== Oryza sativa Phenylalanine ammonia-lyase (Os02g0626400) [A3A985] ==

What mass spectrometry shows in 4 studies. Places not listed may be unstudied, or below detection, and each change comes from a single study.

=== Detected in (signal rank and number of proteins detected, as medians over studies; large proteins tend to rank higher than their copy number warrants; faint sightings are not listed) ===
- leaf | rank 540 of 7500 (3 studies, 200 to 1600)
- seed | rank 2000 of 6000 (1 study)
- seedling | rank 2700 of 4200 (1 study)

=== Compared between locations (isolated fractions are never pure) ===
- Oryza sativa | seed vs leaf | 11-fold lower (n=3)